Title: LRBA – LPS responsive beige-like anchor protein, Sus scrofa [A0A287A3N7]

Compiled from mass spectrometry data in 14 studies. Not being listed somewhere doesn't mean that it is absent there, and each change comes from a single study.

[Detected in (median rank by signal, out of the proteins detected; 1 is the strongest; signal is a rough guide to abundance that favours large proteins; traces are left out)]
• endometrium	rank 300 of 5100 (1 study)
• duodenum	rank 630 of 3500 (1 study)
• kidney	rank 630 of 3300 (1 study)
• stomach pylorus	rank 870 of 3000 (1 study)
• pancreas	rank 1500 of 6500 (2 studies, 1100 to 1900)
• blood plasma	rank 610 of 1000 (1 study)
• anterior pituitary cells	rank 1600 of 6400 (1 study)
• pancreatic ductal organoids	rank 1800 of 8300 (1 study)
• cecum	rank 1300 of 3500 (1 study)
• ileum	rank 1300 of 3300 (1 study)
• jejunum	rank 1400 of 3500 (1 study)
• breast	rank 1200 of 2200 (1 study)
• stomach fundus	rank 1200 of 2400 (1 study)
• pituitary gland	rank 2400 of 6400 (1 study)
• distal colon	rank 1700 of 3200 (1 study)
• proximal colon	rank 1800 of 3500 (1 study)
• liver	rank 2900 of 5600 (1 study)
• lung	rank 2700 of 4600 (1 study)
• lung	rank 3200 of 6100 (1 study)

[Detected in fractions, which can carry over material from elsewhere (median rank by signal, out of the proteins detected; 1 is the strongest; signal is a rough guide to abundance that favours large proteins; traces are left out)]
• gastric parietal cells, stimulation-associated vesicles	rank 340 of 2400 (1 study)
• gastric parietal cells, tubulovesicles	rank 410 of 2400 (1 study)